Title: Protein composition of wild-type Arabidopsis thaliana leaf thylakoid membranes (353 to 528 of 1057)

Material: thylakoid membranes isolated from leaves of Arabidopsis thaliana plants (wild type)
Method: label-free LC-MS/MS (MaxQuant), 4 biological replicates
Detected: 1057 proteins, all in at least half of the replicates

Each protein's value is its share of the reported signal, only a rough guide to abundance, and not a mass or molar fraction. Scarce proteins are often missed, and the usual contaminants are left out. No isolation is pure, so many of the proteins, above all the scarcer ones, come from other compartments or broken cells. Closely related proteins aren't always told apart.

rank	gene	protein_id	protein	share (ppm)	usual_location
353	PNSB5	Q9FG89	Photosynthetic NDH subunit of subcomplex B 5, chloroplastic	100	plastid and chloroplast
354	At1g52510	Q8VZ57	Alpha/beta-Hydrolases superfamily protein	99	
355	FLAP1	Q8RWI0	FLUCTUATING-LIGHT-ACCLIMATION protein 1, chloroplastic	99	plastid and chloroplast
356	RPL29	Q9FJP3	Large ribosomal subunit protein uL29c	99	plastid and chloroplast
357	At1g01080	F4HQH8	RNA-binding (RRM/RBD/RNP motifs) family protein	99	
358	ZDS1	Q38893	Zeta-carotene desaturase, chloroplastic/chromoplastic	98	plastid and chloroplast
359	PHB3	O04331	Prohibitin-3, mitochondrial	97	cell membrane and mitochondrion
360	At5g47030	Q96252	ATP synthase subunit delta', mitochondrial	96	mitochondrion
361	SPPA	Q9C9C0	Serine protease SPPA, chloroplastic	94	plastid and chloroplast
362	BAS1	Q96291	2-Cys peroxiredoxin BAS1, chloroplastic	94	plastid and chloroplast
363	FKBP18	Q9LM71	Peptidyl-prolyl cis-trans isomerase FKBP18, chloroplastic	93	plastid and chloroplast
364	CSP41A	Q9LYA9	Chloroplast stem-loop binding protein of 41 kDa a, chloroplastic	92	plastid and chloroplast
365	ATP4	Q04613	ATP synthase protein MI25	92	mitochondrion
366	FBA3	Q9ZU52	Fructose-bisphosphate aldolase 3, chloroplastic	91	plastid and chloroplast
367	LHCA6	Q8LCQ4	Photosystem I chlorophyll a/b-binding protein 6, chloroplastic	91	plastid and chloroplast
368	At4g30010	Q9SZV4	AT4g30010/F6G3_40	90	
369	PSA2	O64750	Protein PHOTOSYSTEM I ASSEMBLY 2, chloroplastic	90	plastid and chloroplast
370	NAD-ME2	Q8L7K9	NAD-dependent malic enzyme 2, mitochondrial	90	mitochondrion
371	PLSP1	Q8H0W1	Chloroplast processing peptidase	90	plastid and chloroplast
372	OHP1	O81208	Light-harvesting complex-like protein OHP1, chloroplastic	89	plastid and chloroplast
373	CPN10	P34893	10 kDa chaperonin, mitochondrial	88	mitochondrion
374	At5g52970	Q9LVV5	Thylakoid lumenal 15.0 kDa protein 2, chloroplastic	88	plastid and chloroplast
375	LPA2	F4KDA6	Protein LPA2	86	plastid and chloroplast
376	RPS31	O80439	Small ribosomal subunit protein bTHXc	86	plastid and chloroplast
377	A2/A4/A3/…	Q8W4H7	Elongation factor 1-alpha 2	85	cytoplasm
378	At2g10940	Q9SKI0	At2g10940/F15K19.1	85	
379	IDH1	Q8LFC0	Isocitrate dehydrogenase [NAD] regulatory subunit 1, mitochondrial	84	mitochondrion
380	HHL1	Q8LDL0	Protein HHL1, chloroplastic	84	plastid and chloroplast
381	NAD7	P93306	NADH dehydrogenase [ubiquinone] iron-sulfur protein 2	84	mitochondrion
382	At1g78915	F4IBX5	Tetratricopeptide repeat (TPR)-like superfamily protein	84	
383	HCAR	Q8GS60	7-hydroxymethyl chlorophyll a reductase, chloroplastic	83	plastid and chloroplast
384	At4g02580	O22769	NADH dehydrogenase [ubiquinone] flavoprotein 2, mitochondrial	83	mitochondrion
385	At2g20360	Q9SK66	NADH dehydrogenase [ubiquinone] 1 alpha subcomplex subunit 9, mitochondrial	83	mitochondrion
386	ALDH12A1	Q8VZC3	Delta-1-pyrroline-5-carboxylate dehydrogenase 12A1, mitochondrial	83	mitochondrion
387	COX6B-1	Q9S7L9	Cytochrome c oxidase subunit 6b-1	82	mitochondrion
388	At1g67280	Q8W593	Probable lactoylglutathione lyase, chloroplastic	82	plastid and chloroplast
389	LPA1	Q9SRY4	Protein LOW PSII ACCUMULATION 1, chloroplastic	82	plastid and chloroplast
390	At1g49975	Q8LFL5	At1g49975	82	
391	HXK1	Q42525	Hexokinase-1	82	mitochondrion and nucleus
392	TIC55	Q9SK50	Protein TIC 55, chloroplastic	81	plastid and chloroplast
393	LPD2	Q9M5K2	Dihydrolipoyl dehydrogenase 2, mitochondrial	81	mitochondrion
394	NAD9	Q95748	NADH dehydrogenase [ubiquinone] iron-sulfur protein 3	81	mitochondrion
395	RER4	Q94CJ5	Protein RETICULATA-RELATED 4, chloroplastic	80	plastid and chloroplast
396	GAPA1	P25856	Glyceraldehyde-3-phosphate dehydrogenase GAPA1, chloroplastic	80	plastid and chloroplast
397	CPN20	O65282	20 kDa chaperonin, chloroplastic	79	plastid and chloroplast
398	PSB28	Q8W0Y8	Photosystem II reaction center PSB28 protein, chloroplastic	79	plastid and chloroplast
399	At2g03420	Q9ZQ78	Uncharacterized protein At2g03420	78	
400	ATOZI1	Q38842	AT0ZI1 protein	78	
401	PRXIIE	Q949U7	Peroxiredoxin-2E, chloroplastic	76	plastid and chloroplast
402	HTR4/HTR2/At1g75600	P59169	Histone H3.3	75	nucleus and chromosome
403	At2g05310	Q9SJ31	Expressed protein	75	
404	PNSB4	Q8RXS1	Photosynthetic NDH subunit of subcomplex B 4, chloroplastic	75	plastid and chloroplast
405	FFC	P37107	Signal recognition particle subunit SRP54, chloroplastic	75	plastid and chloroplast
406	GLUTRBP	Q9LU39	Glutamyl-tRNA reductase-binding protein, chloroplastic	74	plastid and chloroplast
407	RPL28	O22795	Large ribosomal subunit protein bL28c	74	plastid and chloroplast
408	CP29A	Q43349	29 kDa ribonucleoprotein, chloroplastic	74	plastid and chloroplast
409	At1g32220	Q9FVR6	Uncharacterized protein At1g32220, chloroplastic	73	plastid and chloroplast
410	CBSX3	Q9LEV3	CBS domain-containing protein CBSX3, mitochondrial	73	mitochondrion
411	F11F8_15	Q9SF45	FAD/NAD(P)-binding oxidoreductase family protein	72	
412	RPL18	Q9SX68	Large ribosomal subunit protein uL18c	71	plastid and chloroplast
413	TOC75-3	Q9STE8	Protein TOC75-3, chloroplastic	71	plastid and chloroplast
414	At5g59250	Q0WWW9	D-xylose-proton symporter-like 3, chloroplastic	71	plastid and chloroplast
415	MDAR5	P92947	Monodehydroascorbate reductase, chloroplastic/mitochondrial	70	plastid and chloroplast
416	C7A10.830	O23227	Alpha/beta-Hydrolases superfamily protein	70	
417	At1g03680	O48737	Thioredoxin M1, chloroplastic	69	plastid and chloroplast
418	PAA2	B9DFX7	Copper-transporting ATPase PAA2, chloroplastic	69	plastid and chloroplast
419	CTPA1	F4KHG6	Carboxyl-terminal-processing peptidase 1, chloroplastic	69	plastid and chloroplast
420	RBG2	Q9SVM8	Glycine-rich RNA-binding protein 2, mitochondrial	69	mitochondrion and secreted
421	HSP70-9	Q8GUM2	Heat shock 70 kDa protein 9, mitochondrial	69	mitochondrion and cytoplasm
422	AVP1	P31414	Pyrophosphate-energized vacuolar membrane proton pump 1	69	vacuole and endosome membrane
423	At5g52840	Q9FLX7	Probable NADH dehydrogenase [ubiquinone] 1 alpha subcomplex subunit 5, mitochondrial	68	mitochondrion
424	VIPP1	O80796	Membrane-associated protein VIPP1, chloroplastic	68	plastid and chloroplast
425	At1g32060	P25697	Phosphoribulokinase, chloroplastic	67	plastid and chloroplast
426	DAC	Q94BY7	AT3g17930/MEB5_15	67	
427	At1g68590	Q9SX22	Small ribosomal subunit protein cS23z	66	plastid and chloroplast
428	RBG8	Q03251	Glycine-rich RNA-binding protein 8	64	cytoplasm and nucleus
429	At3g55800	P46283	Sedoheptulose-1,7-bisphosphatase, chloroplastic	64	plastid and chloroplast
430	At3g24190	Q9LRN0	AT3g24190/MUJ8_17	63	
431	LHCB1.3	P04778	Chlorophyll a-b binding protein 1, chloroplastic	63	plastid and chloroplast
432	CHLD	Q9SJE1	Magnesium-chelatase subunit ChlD, chloroplastic	63	plastid and chloroplast
433	At3g12260	Q9LHI0	NADH dehydrogenase [ubiquinone] 1 alpha subcomplex subunit 6	63	mitochondrion
434	HSP70-1/HSP70-3/HSP70-4/…	P22953	Heat shock 70 kDa protein 1	62	cytoplasm and cytosol
435	PAP10	Q8W4F1	Probable plastid-lipid-associated protein 10, chloroplastic	62	plastid and chloroplast
436	ycf3	P61843	Photosystem I assembly protein Ycf3	62	plastid and chloroplast
437	At1g01170	Q2HIQ2	At1g01170	62	
438	CBR2	P83291	NADH-cytochrome b5 reductase-like protein	62	mitochondrion
439	At3g13860	Q93ZM7	Chaperonin CPN60-like 2, mitochondrial	62	mitochondrion
440	PHS2	Q9SD76	Alpha-glucan phosphorylase 2, cytosolic	61	cytoplasm
441	At2g02050	Q9SKC9	NADH dehydrogenase [ubiquinone] 1 beta subcomplex subunit 7	61	mitochondrion
442	GDH2	Q38946	Glutamate dehydrogenase 2	61	mitochondrion
443	BIP1	Q9LKR3	Heat shock 70 kDa protein BIP1	61	endoplasmic reticulum and nucleus
444	SDH5	Q9SX77	Succinate dehydrogenase subunit 5, mitochondrial	60	mitochondrion
445	IAR4	Q8H1Y0	Pyruvate dehydrogenase E1 component subunit alpha-2, mitochondrial	59	mitochondrion
446	PGDH1	O49485	D-3-phosphoglycerate dehydrogenase 1, chloroplastic	58	plastid and chloroplast
447	ATOXR	Q8LAD4	At5g57345	58	
448	At1g17220	Q9SHI1	Translation initiation factor IF-2, chloroplastic	57	plastid and chloroplast
449	TIM	Q9SKP6	Triosephosphate isomerase, chloroplastic	57	plastid and chloroplast
450	At5g35170	Q8VYL1	Adenylate kinase 5, chloroplastic	56	plastid and chloroplast
451	ARGAH2	Q9ZPF5	Arginase 2, chloroplastic/mitochondrial	56	mitochondrion and plastid
452	DJA7	Q0WN54	Molecular chaperone Hsp40/DnaJ family protein	56	
453	At3g01060	Q8RWI4	Lysine-tRNA ligase	56	
454	PHB2	Q9ZNT7	Prohibitin-2, mitochondrial	56	mitochondrion
455	GAMMACAL2	Q9SMN1	Gamma carbonic anhydrase-like 2, mitochondrial	56	mitochondrion
456	UCR1-1/UCR1-2	Q94JS0	Cytochrome b-c1 complex subunit Rieske-1, mitochondrial	55	mitochondrion
457	At5g27390	A0A1P8BEU1	Tagatose-6-phosphate ketose/aldose isomerase, putative (Mog1/PsbP/DUF1795-like photosystem II reaction center PsbP family protein)	54	
458	At1g04040	Q9ZWC4	At1g04040/F21M11_2	54	
459	VHA-A	O23654	V-type proton ATPase catalytic subunit A	54	vacuole
460	PSY1	P37271	Phytoene synthase 1, chloroplastic	54	plastid and chloroplast
461	AHA2/AHA1/AHA5/…	P19456	ATPase 2, plasma membrane-type	54	cell membrane
462	At4g10000	F4JKW0	Thioredoxin family protein	53	
463	ndhL	Q9CAC5	NAD(P)H-quinone oxidoreductase subunit L, chloroplastic	53	plastid and chloroplast
464	At3g58610	Q05758	Ketol-acid reductoisomerase, chloroplastic	52	plastid and chloroplast
465	T18D12_110	Q9M236	Initiation factor 4F subunit (DUF1350)	52	
466	PSAD2	Q9SA56	Photosystem I reaction center subunit II-2, chloroplastic	52	plastid and chloroplast
467	CTPA2	O23614	Carboxyl-terminal-processing peptidase 2, chloroplastic	52	plastid and chloroplast
468	At3g62530	Q94K48	ARM repeat superfamily protein	52	
469	At5g47890	Q9FIJ2	NADH dehydrogenase [ubiquinone] 1 alpha subcomplex subunit 2	52	mitochondrion
470	CP31A	Q04836	31 kDa ribonucleoprotein, chloroplastic	52	plastid and chloroplast
471	At2g20920	Q9SKS8	At2g20920/F5H14.11	52	
472	RIDA	Q94JQ4	Reactive Intermediate Deaminase A, chloroplastic	51	plastid and chloroplast
473	ABCC2	Q6NLC1	ABC transporter D family member 2, chloroplastic	51	membrane and plastid
474	ndhO	Q9S829	NAD(P)H-quinone oxidoreductase subunit O, chloroplastic	50	plastid and chloroplast
475	LCYB	Q0WVA1	Lycopene beta/epsilon cyclase protein	50	
476	At4g02725	Q6DBF6	At4g02725	49	
477	At2g19680	O82209	Copia-like retroelement pol polyprotein	49	
478	PETE	P11490	Plastocyanin minor isoform, chloroplastic	49	plastid and chloroplast
479	OEP163	O48528	Outer envelope pore protein 16-3, chloroplastic/mitochondrial	48	plastid and chloroplast
480	CIB22	Q945M1	NADH dehydrogenase [ubiquinone] 1 beta subcomplex subunit 9	48	mitochondrion
481	AOC1	Q9LS03	Allene oxide cyclase 1, chloroplastic	48	plastid and chloroplast
482	ALDH3I1	Q8W033	Aldehyde dehydrogenase family 3 member I1, chloroplastic	47	plastid and chloroplast
483	CAC3	Q9LD43	Acetyl-coenzyme A carboxylase carboxyl transferase subunit alpha, chloroplastic	47	plastid and chloroplast
484	GAMMACA3	Q94AU7	Gamma carbonic anhydrase 3, mitochondrial	47	mitochondrion
485	CLPP2	Q9FN42	ATP-dependent Clp protease proteolytic subunit 2, mitochondrial	47	mitochondrion
486	STIC2	O82230	Nucleoid-associated protein At2g24020, chloroplastic	47	plastid and chloroplast
487	FKBP20-2	Q0WRJ7	Peptidyl-prolyl cis-trans isomerase FKBP20-2, chloroplastic	46	plastid and chloroplast
488	At2g33210	Q8L7B5	Chaperonin CPN60-like 1, mitochondrial	46	mitochondrion
489	At1g08880/At1g54690/At3g20670	O04848	Probable histone H2AXa	46	nucleus and chromosome
490	At3g15110	Q2HIU0	At3g15110	46	
491	RPS6	Q8VY91	Small ribosomal subunit protein bS6c	46	plastid and chloroplast
492	MSR4	P54150	Peptide methionine sulfoxide reductase A4, chloroplastic	46	plastid and chloroplast
493	TOM40-1	Q9LHE5	Mitochondrial import receptor subunit TOM40-1	45	mitochondrion
494	SSU1	Q9ZW85	3-isopropylmalate dehydratase small subunit 1	45	plastid and chloroplast
495	ALDH6B2	Q0WM29	Methylmalonate-semialdehyde dehydrogenase [acylating], mitochondrial	45	mitochondrion
496	PED1	Q56WD9	3-ketoacyl-CoA thiolase 2, peroxisomal	45	peroxisome and glyoxysome
497	GLU1	Q9ZNZ7	Ferredoxin-dependent glutamate synthase 1, chloroplastic/mitochondrial	45	plastid and chloroplast
498	CHLH	Q9FNB0	Magnesium-chelatase subunit ChlH, chloroplastic	45	plastid and chloroplast
499	F13G24.260	Q9SD78	Furry	44	
500	KEA3	Q9M0Z3	K(+) efflux antiporter 3, chloroplastic	44	plastid and chloroplast
501	At1g78140	Q8LBV4	Uncharacterized methyltransferase At1g78140, chloroplastic	43	plastid and chloroplast
502	F18L15.150	Q9SN96		43	
503	MORF9	Q9LPZ1	Multiple organellar RNA editing factor 9, chloroplastic	43	plastid and chloroplast
504	RBCS-1B	P10796	Ribulose bisphosphate carboxylase small subunit 1B, chloroplastic	43	plastid and chloroplast
505	AT12CYS-1	F4KDN4	CHCH domain protein	42	
506	NAD-ME1	Q9SIU0	NAD-dependent malic enzyme 1, mitochondrial	42	mitochondrion
507	CYTC-1/CYTC-2	O23138	Cytochrome c-1	42	mitochondrion
508	At5g24165	Q8LDQ8	At5g24165	42	
509	T24C20_20	Q42338	AT3G48140 protein	42	
510	CAC2	O04983	Biotin carboxylase, chloroplastic	42	plastid and chloroplast
511	LTO1	Q8L540	Thiol-disulfide oxidoreductase LTO1	41	plastid and chloroplast
512	HSP90-6	F4JFN3	Heat shock protein 90-6, mitochondrial	41	mitochondrion
513	PGRL1B	Q8GYC7	PGR5-like protein 1B, chloroplastic	41	plastid and chloroplast
514	AOC2	Q9LS02	Allene oxide cyclase 2, chloroplastic	41	plastid and chloroplast
515	PNSB3	Q9LU21	Photosynthetic NDH subunit of subcomplex B 3, chloroplastic	40	plastid and chloroplast
516	ndhD	P26288	NAD(P)H-quinone oxidoreductase chain 4, chloroplastic	40	plastid and chloroplast
517	At4g28740	F4JM22	LOW PSII ACCUMULATION-like protein	40	
518	TUBB3/TUBB2/TUBB8/…	Q9ASR0	Tubulin beta-3 chain	40	cytoplasm and cytoskeleton
519	OASB	P47999	Cysteine synthase, chloroplastic/chromoplastic	39	plastid and chloroplast
520	EGY1	Q949Y5	Probable zinc metalloprotease EGY1, chloroplastic	39	plastid and chloroplast
521	CRTISO	Q9M9Y8	Prolycopene isomerase, chloroplastic	39	plastid and chloroplast
522	CFBP1	P25851	Fructose-1,6-bisphosphatase 1, chloroplastic	39	plastid and chloroplast
523	RPH1	Q9ZU82	Protein RESISTANCE TO PHYTOPHTHORA 1, chloroplastic	39	plastid and chloroplast
524	KEA1	Q9ZTZ7	K(+) efflux antiporter 1, chloroplastic	38	plastid and chloroplast
525	At1g64680	Q9SGU7	At1g64680	38	
526	At4g29480	Q9M0D5	AT4g29480/F17A13_300	37	
527	MZB10.8	Q9SS82	8-amino-7-oxononanoate synthase	37	
528	At4g17560	Q8W463	Large ribosomal subunit protein bL19cz	37	plastid and chloroplast